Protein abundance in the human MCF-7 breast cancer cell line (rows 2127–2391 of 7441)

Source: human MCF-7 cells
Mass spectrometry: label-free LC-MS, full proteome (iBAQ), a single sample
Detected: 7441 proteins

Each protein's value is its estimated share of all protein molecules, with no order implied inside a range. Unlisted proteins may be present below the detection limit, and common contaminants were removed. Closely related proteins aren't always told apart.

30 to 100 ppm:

| symbol | protein id | description |
| --- | --- | --- |
| AACS | Q86V21 | Acetoacetyl-CoA synthetase |
| ABAT | P80404 | 4-aminobutyrate aminotransferase, mitochondrial |
| ABHD12 | Q8N2K0 | Lysophosphatidylserine lipase ABHD12 |
| ABI1 | Q8IZP0 | Abl interactor 1 |
| ABRACL | Q9P1F3 | Costars family protein ABRACL |
| ACAP1 | Q15027 | Arf-GAP with coiled-coil, ANK repeat and PH domain-containing protein 1 |
| ACBD3 | Q9H3P7 | Golgi resident protein GCP60 |
| ACBD7 | Q8N6N7 | Acyl-CoA-binding domain-containing protein 7 |
| ACSL3 | O95573 | Fatty acid CoA ligase Acsl3 |
| ADAR | P55265 | Double-stranded RNA-specific adenosine deaminase |
| ADPRS | Q9NX46 | ADP-ribosylhydrolase ARH3 |
| AFDN | P55196 | Afadin |
| AFG2A | Q8NB90 | ATPase family gene 2 protein homolog A |
| ALG5 | Q9Y673 | Dolichyl-phosphate beta-glucosyltransferase |
| ANAPC7 | Q9UJX3 | Anaphase-promoting complex subunit 7 |
| AP2A2 | O94973 | AP-2 complex subunit alpha-2 |
| ARK2N | Q96B23 | Protein ARK2N |
| ARMC1 | Q9NVT9 | Armadillo repeat-containing protein 1 |
| ARMC6 | Q6NXE6 | Armadillo repeat-containing protein 6 |
| ARRDC1 | Q8N5I2 | Arrestin domain-containing protein 1 |
| ATP6V1G1 | O75348 | V-type proton ATPase subunit G 1 |
| BABAM1 | Q9NWV8 | BRISC and BRCA1-A complex member 1 |
| BCCIP | Q9P287 | BRCA2 and CDKN1A-interacting protein |
| BCKDHA | P12694 | 2-oxoisovalerate dehydrogenase subunit alpha, mitochondrial |
| BLMH | Q13867 | Bleomycin hydrolase |
| BRCC3 | P46736 | Lys-63-specific deubiquitinase BRCC36 |
| BRD2 | P25440 | Bromodomain-containing protein 2 |
| C11orf54 | Q9H0W9 | Ester hydrolase C11orf54 |
| CBX3 | Q13185 | Chromobox protein homolog 3 |
| CC2D1A | Q6P1N0 | Coiled-coil and C2 domain-containing protein 1A |
| CCDC22 | O60826 | Coiled-coil domain-containing protein 22 |
| CDK5RAP3 | Q96JB5 | CDK5 regulatory subunit-associated protein 3 |
| CERS2 | Q96G23 | Ceramide synthase 2 |
| CHMP6 | Q96FZ7 | Charged multivesicular body protein 6 |
| CIAO1 | O76071 | Probable cytosolic iron-sulfur protein assembly protein CIAO1 |
| COA3 | Q9Y2R0 | Cytochrome c oxidase assembly factor 3 homolog, mitochondrial |
| COA4 | Q9NYJ1 | Cytochrome c oxidase assembly factor 4 homolog, mitochondrial |
| COG6 | Q9Y2V7 | Conserved oligomeric Golgi complex subunit 6 |
| COG8 | Q96MW5 | Conserved oligomeric Golgi complex subunit 8 |
| COLGALT1 | Q8NBJ5 | Procollagen galactosyltransferase 1 |
| COX7A2L | O14548 | Cytochrome c oxidase subunit 7A2-like, mitochondrial |
| CTR9 | Q6PD62 | RNA polymerase-associated protein CTR9 homolog |
| CUL5 | Q93034 | Cullin-5 |
| DCP1A | Q9NPI6 | mRNA-decapping enzyme 1A |
| DCUN1D1 | Q96GG9 | DCN1-like protein 1 |
| DDI2 | Q5TDH0 | Protein DDI1 homolog 2 |
| DDX20 | Q9UHI6 | Probable ATP-dependent RNA helicase DDX20 |
| DDX24 | Q9GZR7 | ATP-dependent RNA helicase DDX24 |
| DDX27 | Q96GQ7 | Probable ATP-dependent RNA helicase DDX27 |
| DDX41 | Q9UJV9 | Probable ATP-dependent RNA helicase DDX41 |
| DDX54 | Q8TDD1 | ATP-dependent RNA helicase DDX54 |
| DDX59 | Q5T1V6 | Probable ATP-dependent RNA helicase DDX59 |
| DHRS4 | Q9BTZ2 | Dehydrogenase/reductase SDR family member 4 |
| DNAAF10 | Q96MX6 | Dynein axonemal assembly factor 10 |
| DYNC1I2 | Q13409 | Cytoplasmic dynein 1 intermediate chain 2 |
| DYNC1LI2 | O43237 | Cytoplasmic dynein 1 light intermediate chain 2 |
| ECPAS | Q5VYK3 | Proteasome adapter and scaffold protein ECM29 |
| EIF2B3 | Q9NR50 | Translation initiation factor eIF2B subunit gamma |
| ELF1 | P32519 | ETS-related transcription factor Elf-1 |
| ELP1 | O95163 | Elongator complex protein 1 |
| ELP3 | Q9H9T3 | Elongator complex protein 3 |
| EMC1 | Q8N766 | ER membrane protein complex subunit 1 |
| EMC8 | O43402 | ER membrane protein complex subunit 8 |
| ENAH | Q8N8S7 | Protein enabled homolog |
| ERGIC2 | Q96RQ1 | Endoplasmic reticulum-Golgi intermediate compartment protein 2 |
| EXOC2 | Q96KP1 | Exocyst complex component 2 |
| EXOC4 | Q96A65 | Exocyst complex component 4 |
| EXOC5 | O00471 | Exocyst complex component 5 |
| FAM50A | Q14320 | Protein FAM50A |
| FANCI | Q9NVI1 | Fanconi anemia group I protein |
| FBXO7 | Q9Y3I1 | F-box only protein 7 |
| FLOT2 | Q14254 | Flotillin-2 |
| GBE1 | Q04446 | 1,4-alpha-glucan-branching enzyme |
| GM2A | P17900 | Ganglioside GM2 activator |
| GMFB | P60983 | Glia maturation factor beta |
| GMPPA | Q96IJ6 | Mannose-1-phosphate guanylyltransferase regulatory subunit alpha |
| GNAI3 | P08754 | Guanine nucleotide-binding protein G(i) subunit alpha-3 |
| GNL3 | Q9BVP2 | Guanine nucleotide-binding protein-like 3 |
| GOLT1B | Q9Y3E0 | Vesicle transport protein GOT1B |
| GPX1 | P07203 | Glutathione peroxidase 1 |
| GRN | P28799 | Progranulin |
| GRWD1 | Q9BQ67 | Glutamate-rich WD repeat-containing protein 1 |
| GSK3B | P49841 | Glycogen synthase kinase-3 beta |
| GSTT2B/GSTT2 | P0CG30 | Glutathione S-transferase theta-2B |
| GTF2A2 | P52657 | Transcription initiation factor IIA subunit 2 |
| GTF3C1 | Q12789 | General transcription factor 3C polypeptide 1 |
| GYG1 | P46976 | Glycogenin-1 |
| HARS2 | P49590 | Histidine--tRNA ligase, mitochondrial |
| HAT1 | O14929 | Histone acetyltransferase type B catalytic subunit |
| HBS1L | Q9Y450 | HBS1-like protein |
| HDGFL3 | Q9Y3E1 | Hepatoma-derived growth factor-related protein 3 |
| HDHD2 | Q9H0R4 | Haloacid dehalogenase-like hydrolase domain-containing protein 2 |
| HLTF | Q14527 | Helicase-like transcription factor |
| HMCES | Q96FZ2 | Abasic site processing protein HMCES |
| HTATSF1 | O43719 | 17S U2 SnRNP complex component HTATSF1 |
| IDH3B | O43837 | Isocitrate dehydrogenase [NAD] subunit beta, mitochondrial |
| IDH3G | P51553 | Isocitrate dehydrogenase [NAD] subunit gamma, mitochondrial |
| IFT27 | Q9BW83 | Intraflagellar transport protein 27 homolog |
| ILKAP | Q9H0C8 | Integrin-linked kinase-associated serine/threonine phosphatase 2C |
| INIP | Q9NRY2 | SOSS complex subunit C |
| INTS2 | Q9H0H0 | Integrator complex subunit 2 |
| IRF3 | Q14653 | Interferon regulatory factor 3 |
| KDM3B | Q7LBC6 | Lysine-specific demethylase 3B |
| KIF2A | O00139 | Kinesin-like protein KIF2A |
| KPNA4 | O00629 | Importin subunit alpha-3 |
| KPNA6 | O60684 | Importin subunit alpha-7 |
| LAMTOR1 | Q6IAA8 | Ragulator complex protein LAMTOR1 |
| LIG3 | P49916 | DNA ligase 3 |
| MAGOH/MAGOHB | P61326 | Protein mago nashi homolog |
| MAGT1 | Q9H0U3 | Dolichyl-diphosphooligosaccharide--protein glycosyltransferase subunit MAGT1 |
| MAN2B1 | O00754 | Lysosomal alpha-mannosidase |
| MAP1LC3B/MAP1LC3B2 | Q9GZQ8 | Microtubule-associated protein 1 light chain 3 beta |
| MAP1S | Q66K74 | Microtubule-associated protein 1S |
| MAPK14 | Q16539 | Mitogen-activated protein kinase 14 |
| MCRIP1 | C9JLW8 | Mapk-regulated corepressor-interacting protein 1 |
| MED30 | Q96HR3 | Mediator of RNA polymerase II transcription subunit 30 |
| METTL13 | Q8N6R0 | eEF1A lysine and N-terminal methyltransferase |
| MOB4 | Q9Y3A3 | MOB-like protein phocein |
| MORF4L2 | Q15014 | Mortality factor 4-like protein 2 |
| MPP7 | Q5T2T1 | MAGUK p55 subfamily member 7 |
| MRPL13 | Q9BYD1 | Large ribosomal subunit protein uL13m |
| MRPL27 | Q9P0M9 | Large ribosomal subunit protein bL27m |
| MRPL37 | Q9BZE1 | Large ribosomal subunit protein mL37 |
| MRPL40 | Q9NQ50 | Large ribosomal subunit protein mL40 |
| MRPL41 | Q8IXM3 | Large ribosomal subunit protein mL41 |
| MRPL58 | Q14197 | Large ribosomal subunit protein mL62 |
| MRPS18B | Q9Y676 | Small ribosomal subunit protein mS40 |
| MRPS5 | P82675 | Small ribosomal subunit protein uS5m |
| MRTFB | Q9ULH7 | Myocardin-related transcription factor B |
| MSMO1 | Q15800 | Methylsterol monooxygenase 1 |
| MUC1 | P15941 | Mucin-1 |
| MYH14 | Q7Z406 | Myosin-14 |
| NAA25 | Q14CX7 | N-alpha-acetyltransferase 25, NatB auxiliary subunit |
| NAB2 | Q15742 | NGFI-A-binding protein 2 |
| NARS2 | Q96I59 | Asparaginyl-tRNA synthetase |
| NCAPG | Q9BPX3 | Condensin complex subunit 3 |
| NCSTN | Q92542 | Nicastrin |
| NDUFB4 | O95168 | NADH dehydrogenase [ubiquinone] 1 beta subcomplex subunit 4 |
| NDUFB5 | O43674 | NADH dehydrogenase [ubiquinone] 1 beta subcomplex subunit 5, mitochondrial |
| NECTIN2 | Q92692 | Nectin-2 |
| NELFE | P18615 | Negative elongation factor E |
| NEMF | O60524 | Ribosome quality control complex subunit NEMF |
| NENF | Q9UMX5 | Neudesin |
| NFYB | P25208 | Nuclear transcription factor Y subunit beta |
| NIF3L1 | Q9GZT8 | NIF3-like protein 1 |
| NIPSNAP2 | O75323 | Protein NipSnap homolog 2 |
| NOL3 | O60936 | Nucleolar protein 3 |
| NOM1 | Q5C9Z4 | Nucleolar MIF4G domain-containing protein 1 |
| NOMO2/NOMO3 | Q5JPE7 | BOS complex subunit NOMO2 |
| NPY1R | P25929 | Neuropeptide Y receptor type 1 |
| NUBP1 | P53384 | Cytosolic Fe-S cluster assembly factor NUBP1 |
| NUDT16L1 | Q9BRJ7 | Tudor-interacting repair regulator protein |
| NUDT8 | Q8WV74 | Mitochondrial coenzyme A diphosphatase NUDT8 |
| NUP58 | Q9BVL2 | Nucleoporin p58/p45 |
| NXF1 | Q9UBU9 | Nuclear RNA export factor 1 |
| OGT | O15294 | UDP-N-acetylglucosamine--peptide N-acetylglucosaminyltransferase 110 kDa subunit |
| OSGEP | Q9NPF4 | tRNA N6-adenosine threonylcarbamoyltransferase |
| P2RX4 | Q99571 | P2X purinoceptor 4 |
| PAF1 | Q8N7H5 | RNA polymerase II-associated factor 1 homolog |
| PBK | Q96KB5 | Lymphokine-activated killer T-cell-originated protein kinase |
| PDCL3 | Q9H2J4 | Phosducin-like protein 3 |
| PDF | Q9HBH1 | Peptide deformylase, mitochondrial |
| PDIA5 | Q14554 | Protein disulfide-isomerase A5 |
| PDLIM5 | Q96HC4 | PDZ and LIM domain protein 5 |
| PEA15 | Q15121 | Astrocytic phosphoprotein PEA-15 |
| PIP4K2C | Q8TBX8 | Phosphatidylinositol 5-phosphate 4-kinase type-2 gamma |
| PIP5K1A | Q99755 | Phosphatidylinositol 4-phosphate 5-kinase type-1 alpha |
| PKIB | Q9C010 | cAMP-dependent protein kinase inhibitor beta |
| PLAA | Q9Y263 | Phospholipase A-2-activating protein |
| POLD2 | P49005 | DNA polymerase delta subunit 2 |
| POLDIP3 | Q9BY77 | Polymerase delta-interacting protein 3 |
| POU2F1 | P14859 | POU domain, class 2, transcription factor 1 |
| PPM1B | O75688 | Protein phosphatase 1B |
| PPM1F | P49593 | Protein phosphatase 1F |
| PPP6R3 | Q5H9R7 | Serine/threonine-protein phosphatase 6 regulatory subunit 3 |
| PRKAR2A | P13861 | cAMP-dependent protein kinase type II-alpha regulatory subunit |
| PRKCD | Q05655 | Protein kinase C delta type |
| PRP4K | Q13523 | Serine/threonine-protein kinase PRP4 homolog |
| PRPH | P41219 | Peripherin |
| PRPSAP1 | Q14558 | Phosphoribosyl pyrophosphate synthase-associated protein 1 |
| PRPSAP2 | O60256 | Phosphoribosyl pyrophosphate synthase-associated protein 2 |
| PRRC2C | Q9Y520 | Protein PRRC2C |
| PRUNE1 | Q86TP1 | Exopolyphosphatase PRUNE1 |
| PTCD1 | O75127 | Pentatricopeptide repeat-containing protein 1, mitochondrial |
| PTPN1 | P18031 | Tyrosine-protein phosphatase non-receptor type 1 |
| PYGL | P06737 | Glycogen phosphorylase, liver form |
| QNG1 | Q5T6V5 | Queuosine 5'-phosphate N-glycosylase/hydrolase |
| QTRT1 | Q9BXR0 | Queuine tRNA-ribosyltransferase catalytic subunit 1 |
| RABGGTA | Q92696 | Geranylgeranyl transferase type-2 subunit alpha |
| RALB | P11234 | Ras-related protein Ral-B |
| RBBP5 | Q15291 | Retinoblastoma-binding protein 5 |
| RBM15 | Q96T37 | RNA-binding protein 15 |
| RBM26 | Q5T8P6 | RNA-binding protein 26 |
| RBM27 | Q9P2N5 | RNA-binding protein 27 |
| RBPJ | Q06330 | Recombining binding protein suppressor of hairless |
| REPIN1 | Q9BWE0 | DNA-binding protein REPIN1 |
| RIOX1 | Q9H6W3 | Ribosomal oxygenase 1 |
| RNMT | O43148 | mRNA cap guanine-N(7) methyltransferase |
| RNPS1 | Q15287 | RNA-binding protein with serine-rich domain 1 |
| RPA2 | P15927 | Replication protein A 32 kDa subunit |
| RPS6KA1 | Q15418 | Ribosomal protein S6 kinase alpha-1 |
| RPS6KA3 | P51812 | Ribosomal protein S6 kinase alpha-3 |
| RRP1B | Q14684 | Ribosomal RNA processing protein 1 homolog B |
| RTF1 | Q92541 | RNA polymerase-associated protein RTF1 homolog |
| RTF2 | Q9BY42 | Replication termination factor 2 |
| SAP30BP | Q9UHR5 | SAP30-binding protein |
| SEL1L | Q9UBV2 | Protein sel-1 homolog 1 |
| SEPHS2 | Q99611 | Selenide, water dikinase 2 |
| SETD3 | Q86TU7 | Actin-histidine N-methyltransferase |
| SFT2D3 | Q587I9 | Vesicle transport protein SFT2C |
| SKP1 | P63208 | S-phase kinase-associated protein 1 |
| SLC44A1 | Q8WWI5 | Choline transporter-like protein 1 |
| SLC67A1 | Q96BI1 | Solute carrier family 67 member A1 |
| SLC7A1 | P30825 | High affinity cationic amino acid transporter 1 |
| SMARCB1 | Q12824 | SWI/SNF-related matrix-associated actin-dependent regulator of chromatin subfamily B member 1 |
| SMCHD1 | A6NHR9 | Structural maintenance of chromosomes flexible hinge domain-containing protein 1 |
| SMIM20 | Q8N5G0 | Small integral membrane protein 20 |
| SNAP23 | O00161 | Synaptosomal-associated protein 23 |
| SPC24 | K7EJH0 | Kinetochore protein Spc24 |
| SPC25 | Q9HBM1 | Kinetochore protein Spc25 |
| SQLE | Q14534 | Squalene monooxygenase |
| SRC | P12931 | Proto-oncogene tyrosine-protein kinase Src |
| SRPRA | P08240 | Signal recognition particle receptor subunit alpha |
| STAT6 | P42226 | Signal transducer and activator of transcription 6 |
| STOM | P27105 | Stomatin |
| STRN4 | Q9NRL3 | Striatin-4 |
| TATDN1 | Q6P1N9 | Deoxyribonuclease TATDN1 |
| TBC1D9B | Q66K14 | TBC1 domain family member 9B |
| TCEA3 | O75764 | Transcription elongation factor A protein 3 |
| TFF1 | P04155 | Trefoil factor 1 |
| THAP4 | Q8WY91 | Peroxynitrite isomerase THAP4 |
| TIGAR | Q9NQ88 | Fructose-2,6-bisphosphatase TIGAR |
| TMEM230 | Q96A57 | Transmembrane protein 230 |
| TMEM65 | Q6PI78 | Transmembrane protein 65 |
| TNKS1BP1 | Q9C0C2 | 182 kDa tankyrase-1-binding protein |
| TOX4/TOX3 | O94842 | TOX high mobility group box family member 4 |
| TP53I3 | Q53FA7 | Quinone oxidoreductase PIG3 |
| TRAPPC1 | Q9Y5R8 | Trafficking protein particle complex subunit 1 |
| TRMT6 | Q9UJA5 | tRNA (adenine(58)-N(1))-methyltransferase non-catalytic subunit TRM6 |
| TRMT61A | Q96FX7 | tRNA (adenine(58)-N(1))-methyltransferase catalytic subunit TRMT61A |
| TSEN34 | Q9BSV6 | tRNA-splicing endonuclease subunit Sen34 |
| TSSC4 | Q9Y5U2 | U5 small nuclear ribonucleoprotein TSSC4 |
| TST | Q16762 | Thiosulfate sulfurtransferase |
| UBA5 | Q9GZZ9 | Ubiquitin-like modifier-activating enzyme 5 |
| UBE2G1 | P62253 | Ubiquitin-conjugating enzyme E2 G1 |
| UBE2G2 | P60604 | Ubiquitin-conjugating enzyme E2 G2 |
| UBR4 | Q5T4S7 | E3 ubiquitin-protein ligase UBR4 |
| UFSP2 | Q9NUQ7 | Ufm1-specific protease 2 |
| UNG | P13051 | Uracil-DNA glycosylase |
| USF2 | Q15853 | Upstream stimulatory factor 2 |
| USP15 | Q9Y4E8 | Ubiquitin carboxyl-terminal hydrolase 15 |
| VAC14 | Q08AM6 | Protein VAC14 homolog |
| VKORC1L1 | Q8N0U8 | Vitamin K epoxide reductase complex subunit 1-like protein 1 |
| VMA12 | Q8N511 | Vacuolar ATPase assembly protein VMA12 |
| VPS28 | Q9UK41 | Vacuolar protein sorting-associated protein 28 homolog |
| VTA1 | Q9NP79 | Vacuolar protein sorting-associated protein VTA1 homolog |
| WBP11 | Q9Y2W2 | WW domain-binding protein 11 |
| WIZ | O95785 | Protein Wiz |
| YARS2 | Q9Y2Z4 | Tyrosine--tRNA ligase, mitochondrial |
| ZC3H18 | Q86VM9 | Zinc finger CCCH domain-containing protein 18 |
| ZFAND6 | Q6FIF0 | AN1-type zinc finger protein 6 |
| ZMAT2 | Q96NC0 | Zinc finger matrin-type protein 2 |
| ZMPSTE24 | O75844 | CAAX prenyl protease 1 homolog |
| ZMYND8 | Q9ULU4 | MYND-type zinc finger-containing chromatin reader ZMYND8 |
| ZYX | Q15942 | Zyxin |